Sus scrofa IRF2BP2 – Interferon regulatory factor 2 binding protein 2 [A0A287AKG8]

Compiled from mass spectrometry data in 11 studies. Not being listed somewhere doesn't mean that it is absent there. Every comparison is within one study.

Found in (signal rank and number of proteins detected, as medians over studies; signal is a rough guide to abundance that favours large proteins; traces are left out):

- ileum — rank 890 of 3300 (1 study)
- pancreatic ductal organoids — rank 2000 of 8300 (1 study)
- airway leukocytes — rank 1400 of 2400 (1 study)
- endometrium — rank 2400 of 5100 (1 study)
- longissimus dorsi muscle — rank 2500 of 5100 (1 study)
- lung — rank 2900 of 6100 (1 study)
- liver — rank 2800 of 5600 (1 study)
- pancreas — rank 3300 of 6500 (2 studies, 2800 to 3800)
- anterior pituitary cells — rank 3800 of 6400 (1 study)
- pituitary gland — rank 4100 of 6400 (1 study)

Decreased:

- longissimus dorsi muscle of large-body Lijiang pigs | 6 months vs 0 months old, large-body Lijiang pigs | 2-fold (n=3)
- longissimus dorsi muscle of small-body Lijiang pigs | 6 months vs 0 months old, small-body Lijiang pigs | 2.4-fold (n=3)